**Trypanosoma cruzi Tc00.1047053508647.210 Dynein arm light chain, putative**

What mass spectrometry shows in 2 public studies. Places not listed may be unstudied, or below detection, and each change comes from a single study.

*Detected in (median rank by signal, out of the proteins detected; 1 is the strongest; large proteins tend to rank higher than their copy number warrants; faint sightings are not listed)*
- epimastigotes [no. 1700 of 7500 (1 study)]
- trypomastigotes [no. 1400 of 3400 (1 study)]
- cultured cells [no. 1100 of 1900 (1 study)]
- amastigotes [no. 2200 of 4700 (1 study)]